## Pdgfa associated protein 1 (pdap1b) in Danio rerio [F1Q7P7]

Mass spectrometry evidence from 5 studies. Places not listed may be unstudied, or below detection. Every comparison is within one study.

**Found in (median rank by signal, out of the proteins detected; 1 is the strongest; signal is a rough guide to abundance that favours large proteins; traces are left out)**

liver | no. 1200 of 5200 (1 study)
ventricle | no. 2100 of 5000 (1 study)
atrium | no. 2200 of 5300 (1 study)
larva | no. 2900 of 6000 (1 study)
PAC2 cells | no. 3800 of 6400 (1 study)
larval trunk | no. 3800 of 5700 (1 study)

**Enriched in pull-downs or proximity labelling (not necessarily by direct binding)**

AHA-labeled (4 mM, 48 h) vs unlabeled control, in BONCAT (DBCO-agarose click) pull-downs from whole zebrafish larvae: 11x (n=3)